Mus musculus Svil, Supervillin (entries 1 to 196 of 393)

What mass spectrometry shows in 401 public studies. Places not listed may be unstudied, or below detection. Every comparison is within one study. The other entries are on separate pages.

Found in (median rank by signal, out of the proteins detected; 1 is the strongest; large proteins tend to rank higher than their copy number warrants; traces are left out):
- diaphragm | no. 220 of 6100 (1 study)
- intestinal smooth muscle | no. 130 of 960 (1 study)
- superior mesenteric artery | no. 310 of 2400 (1 study)
- synovial fluid cells | no. 370 of 3100 (1 study)
- activated CD4+ T cells | no. 490 of 4600 (2 studies, 470 to 500)
- alveolar macrophages | no. 450 of 4000 (1 study)
- skin fibroblasts | no. 540 of 5400 (1 study)
- lung fibroblasts | no. 640 of 7100 (1 study)
- MIN6 cells | no. 800 of 8300 (1 study)
- lung neutrophils | no. 620 of 4000 (2 studies, 610 to 640)
- cardiomyocytes | no. 660 of 3900 (2 studies, 310 to 1000)
- bone marrow neutrophils | no. 680 of 4000 (3 studies, 310 to 910)
- glomerular endothelial cells | no. 680 of 4000 (1 study)
- quadriceps muscle | no. 620 of 3100 (3 studies, 610 to 2000)
- thoracic aorta | no. 1000 of 7900 (1 study)
- aortic root | no. 600 of 2400 (1 study)
- glomeruli | no. 1300 of 9700 (1 study)
- muscle-tendon junction | no. 790 of 3400 (1 study)
- fibroblasts | no. 1200 of 7900 (1 study)
- muscle stem cells | no. 1100 of 6900 (1 study)
- naive CD4+ T cells | no. 930 of 4200 (2 studies, 860 to 1000)
- cecum | no. 950 of 4200 (1 study)
- blood myeloid cells | no. 1100 of 6000 (1 study)
- nucleus pulposus | no. 970 of 4300 (1 study)
- MH22a cells | no. 1200 of 6300 (1 study)
- lung tumor | no. 1100 of 5000 (2 studies, 930 to 1300)
- large intestine | no. 1300 of 7300 (1 study)
- stomach | no. 1400 of 7700 (3 studies, 1200 to 2000)
- lung | no. 1200 of 5700 (18 studies, middle half 800 to 1800)
- triceps brachii muscle | no. 740 of 2000 (1 study)
- right atrium | no. 1200 of 5500 (2 studies, 1100 to 1300)
- cortical astrocytes | no. 1400 of 6500 (1 study)
- gastrocnemius muscle | no. 990 of 3400 (5 studies, 680 to 1500)
- Th2 cells | no. 1500 of 7200 (2 studies, 1300 to 1600)
- pericytes | no. 1200 of 5000 (1 study)
- heart | no. 1100 of 3700 (29 studies, middle half 770 to 1700)
- soleus muscle | no. 1200 of 4500 (6 studies, 1100 to 1600)
- aorta | no. 1100 of 4000 (4 studies, 440 to 1800)
- aortic arch | no. 800 of 1900 (2 studies, 130 to 1500)
- alveolar type 2 cells | no. 1100 of 3700 (1 study)
- Hepa 1-6 cells | no. 1600 of 7800 (1 study)
- kidney abscess (Mus musculus with Staphylococcus aureus) | no. 840 of 2100 (1 study)
- cardiac outflow tract | no. 1500 of 6200 (1 study)
- hepatocytes | no. 1500 of 6600 (3 studies, 730 to 2400)
- left ventricle | no. 1300 of 4700 (6 studies, 310 to 2700)
- Th17 cells | no. 1500 of 6000 (1 study)
- right ventricle | no. 1300 of 4800 (4 studies, 990 to 2400)
- colon (Mus musculus with Citrobacter rodentium) | no. 1300 of 4700 (1 study)
- tendon | no. 1000 of 3000 (2 studies, 610 to 1500)
- bone marrow-derived dendritic cells | no. 990 of 2600 (1 study)
- heart left ventricle | no. 1200 of 3900 (4 studies, 200 to 3000)
- tail tendon | no. 950 of 2300 (1 study)
- Ba/F3 cells | no. 1400 of 5300 (2 studies, 960 to 1900)
- reprogrammed hepatocytes | no. 1200 of 3800 (1 study)
- forepaw | no. 1200 of 3500 (1 study)
- bone marrow inflammatory monocytes | no. 1700 of 6700 (1 study)
- ML-1 cells | no. 1700 of 7000 (1 study)
- skeletal muscle | no. 1200 of 3700 (12 studies, middle half 640 to 1500)
- spinal cord macrophages | no. 1900 of 8400 (1 study)
- left atrium | no. 1500 of 5300 (2 studies, 1100 to 2000)
- fetal liver HSPCs | no. 1300 of 3800 (1 study)
- lymph node T cells | no. 1800 of 7000 (1 study)
- middle cerebral artery | no. 720 of 1100 (1 study)
- LLC cells | no. 1600 of 5500 (1 study)
- podocytes | no. 1900 of 7400 (1 study)
- colon | no. 1300 of 3300 (12 studies, middle half 1200 to 1600)
- embryo head | no. 1900 of 7400 (1 study)
- intestine | no. 1800 of 6000 (4 studies, 1400 to 2400)
- CD4+ T cells | no. 2000 of 7100 (5 studies, 1200 to 4400)
- bone marrow-derived dendritic cells (Mus musculus with Murine coronavirus) | no. 1200 of 2600 (1 study)
- cortical GFP-negative cells | no. 1500 of 3900 (2 studies, 980 to 2000)
- kidney medullary cells | no. 1600 of 4200 (1 study)
- muscle | no. 1400 of 3500 (2 studies, 540 to 2300)
- bone marrow monocytes | no. 1600 of 4100 (1 study)
- pancreas | no. 2100 of 7400 (2 studies, 950 to 3300)
- abscess interface (Mus musculus with Staphylococcus aureus) | no. 1200 of 2200 (1 study)
- tibialis anterior muscle | no. 1100 of 2000 (3 studies, 790 to 1700)
- mesangial cells | no. 1500 of 3500 (1 study)
- LM3 cells | no. 1900 of 5800 (1 study)
- blood progenitor cells | no. 2400 of 8300 (1 study)
- extensor digitorum longus muscle | no. 1600 of 3400 (2 studies, 1100 to 2000)
- ovary | no. 2200 of 6900 (2 studies, 1100 to 3400)
- flexor digitorum brevis muscle | no. 1100 of 1700 (1 study)
- spleen | no. 2400 of 7800 (8 studies, middle half 1600 to 3500)
- AML12 cells | no. 1800 of 4100 (3 studies, 1500 to 2100)
- lineage-negative bone marrow cells | no. 1800 of 4000 (1 study)
- hippocampal neurons | no. 2500 of 8000 (1 study)
- femur | no. 2300 of 6200 (1 study)
- E0771 cells | no. 2200 of 6000 (1 study)
- embryonic fibroblasts | no. 2300 of 6400 (15 studies, middle half 1500 to 2800)
- glomerulus | no. 2100 of 5100 (4 studies, 1300 to 2500)
- skin | no. 2200 of 5500 (2 studies, 1500 to 2800)
- kidney glomerulus | no. 2800 of 8800 (1 study)
- visceral adipose tissue | no. 2400 of 6300 (2 studies, 2000 to 2800)
- heart infarct border zone | no. 1600 of 2900 (1 study)
- reticulocytes | no. 1500 of 2500 (1 study)
- posterior presomitic mesoderm | no. 2600 of 7400 (1 study)
- pelvis | no. 2400 of 6100 (1 study)
- forearm bone | no. 2400 of 6400 (1 study)
- naive CD8+ T cells | no. 2100 of 4700 (2 studies, 1600 to 2600)
- back skin | no. 1800 of 3600 (1 study)
- jejunum | no. 2700 of 7600 (2 studies, 2500 to 2800)
- liver | no. 2300 of 5600 (53 studies, middle half 1600 to 3200)
- hepatoma cells | no. 2900 of 8600 (1 study)
- epididymal white adipose tissue | no. 2200 of 4800 (3 studies, 2100 to 2600)
- distal colon | no. 2500 of 6000 (1 study)
- intestinal organoids | no. 2200 of 4600 (1 study)
- mast cells | no. 2600 of 6600 (1 study)
- CD8+ T cells | no. 2600 of 6800 (8 studies, middle half 2100 to 3200)
- T cells | no. 2500 of 6100 (3 studies, 1400 to 4100)
- small intestine | no. 2500 of 6000 (2 studies, 2000 to 3000)
- lymph node fibroblastic reticular cells | no. 1700 of 2800 (1 study)
- N9 microglia | no. 2600 of 6300 (1 study)
- ileum | no. 2600 of 6100 (1 study)
- anterior presomitic mesoderm | no. 2800 of 7500 (1 study)
- kidney | no. 2600 of 5900 (13 studies, middle half 1700 to 3300)
- subcutaneous adipose tissue | no. 2600 of 6200 (2 studies, 2300 to 3000)
- bone marrow | no. 2900 of 7600 (2 studies, 2200 to 3600)
- liver sinusoidal endothelial cells | no. 2700 of 6500 (1 study)
- NIH-3T3 cells | no. 2500 of 5700 (5 studies, 1200 to 3200)
- microglia | no. 2700 of 6100 (6 studies, 830 to 3700)
- lung adenocarcinoma cells | no. 2500 of 5500 (1 study)
- C2C12 cells | no. 2900 of 7200 (1 study)
- iKras PDAC cells | no. 2500 of 5100 (1 study)
- proximal colon | no. 2700 of 5900 (1 study)
- primary myoblasts | no. 2500 of 5000 (2 studies, 1600 to 3400)
- 3T3-L1 adipocytes | no. 1900 of 3000 (1 study)
- embryonic stem cells | no. 2900 of 6800 (7 studies, 1600 to 5400)
- mammary tumor cells | no. 1800 of 2700 (1 study)
- rectus femoris muscle | no. 1800 of 2700 (1 study)
- sciatic nerve | no. 3000 of 7000 (3 studies, 2800 to 3400)
- brain endothelial cells | no. 2600 of 5500 (3 studies, 1200 to 3600)
- J774A.1 cells | no. 2800 of 5900 (1 study)
- cytotoxic T cells | no. 2900 of 6600 (5 studies, 2700 to 3500)
- sublingual gland | no. 2200 of 3900 (1 study)
- calvaria | no. 2400 of 4600 (1 study)
- T-cell blasts | no. 2300 of 4100 (1 study)
- C2C12 myotubes | no. 2200 of 3800 (3 studies, 1200 to 2300)
- bEnd.3 cells | no. 2700 of 5600 (1 study)
- brown adipose tissue | no. 2900 of 6300 (2 studies, 2100 to 3700)
- gonadal adipose tissue | no. 3000 of 6400 (1 study)
- natural killer cells | no. 2500 of 4600 (1 study)
- somites | no. 3200 of 7500 (1 study)
- preosteoclasts | no. 2800 of 5600 (1 study)
- dorsal root ganglion | no. 3500 of 8800 (2 studies, 2000 to 5100)
- bone marrow-derived macrophages | no. 3000 of 6300 (5 studies, 420 to 4300)
- B cells | no. 3300 of 7500 (1 study)
- activated splenocytes | no. 2700 of 5000 (1 study)
- NSC-34 cells | no. 3100 of 6300 (1 study)
- testis | no. 3800 of 9600 (2 studies, 2300 to 5400)
- pancreatic islets | no. 3600 of 8400 (3 studies, 3300 to 4800)
- circle of Willis | no. 2500 of 4000 (1 study)
- calvarial osteoblasts | no. 2700 of 4800 (1 study)
- tenocytes | no. 3100 of 6200 (1 study)
- mIMCD-3 cells | no. 2800 of 5100 (2 studies, 2600 to 3000)
- submandibular gland | no. 2500 of 3900 (1 study)
- mini-oocytes | no. 3100 of 6000 (1 study)
- subcutaneous white adipose tissue | no. 3100 of 6100 (3 studies, 2600 to 3400)
- immortalized bone marrow-derived macrophages | no. 2900 of 5100 (1 study)
- paw skin | no. 3400 of 6900 (2 studies, 3300 to 3400)
- MEF cells | no. 3000 of 5100 (1 study)
- splenic red pulp macrophages | no. 3300 of 6400 (1 study)
- forebrain | no. 3600 of 7600 (1 study)
- Hoxb8-derived macrophages | no. 3000 of 5100 (2 studies, 2500 to 3500)
- blood basophils | no. 2600 of 3700 (1 study)
- peritoneal macrophages | no. 3500 of 6800 (1 study)
- macrophages | no. 3200 of 5500 (2 studies, 2900 to 3400)
- gastric epithelial cells | no. 2800 of 4400 (1 study)
- preMegE bone marrow progenitors | no. 2800 of 4200 (1 study)
- IMG microglial cells | no. 3800 of 7700 (2 studies, 2700 to 4900)
- liver-recruited macrophages | no. 3000 of 4600 (1 study)
- full-grown oocytes | no. 2900 of 4200 (1 study)
- BMA3.1A7 cells | no. 3300 of 5500 (1 study)
- Paneth cells (Mus musculus with Salmonella enterica) | no. 3000 of 4600 (1 study)
- peritoneal exudate cells | no. 3100 of 4700 (1 study)
- thymus | no. 4000 of 7900 (2 studies, 3500 to 4500)
- peritoneal mast cells | no. 3100 of 4700 (1 study)
- colon epithelial cells | no. 3600 of 6200 (2 studies, 2300 to 5000)
- Paneth cells | no. 3100 of 4600 (1 study)
- striatum | no. 4400 of 8300 (2 studies, 3900 to 4800)
- small cell lung cancer cells | no. 3600 of 5700 (1 study)
- AML cells | no. 3600 of 5600 (1 study)
- gonadal white adipocytes | no. 4300 of 7600 (1 study)
- γδT17 cells | no. 4000 of 6100 (1 study)
- hippocampus | no. 4400 of 7200 (2 studies, 3400 to 5500)
- adipose tissue | no. 4200 of 6500 (1 study)
- brain | no. 5200 of 9400 (3 studies, 3100 to 6200)
- pluripotent stem cells | no. 4600 of 7000 (1 study)
- mammary xenograft tumor (Homo sapiens with Mus musculus) | no. 5000 of 8100 (1 study)
- cerebellum | no. 4600 of 6800 (2 studies, 4500 to 4600)
- spinal cord stem cell cultures | no. 5000 of 7700 (1 study)
- spinal cord | no. 4700 of 6900 (1 study)
- pancreatic cancer cells | no. 4900 of 7100 (1 study)
- cultured microglia | no. 4900 of 7000 (1 study)
- BV-2 cells | no. 5300 of 8100 (1 study)
- cortical neurons | no. 5700 of 8600 (1 study)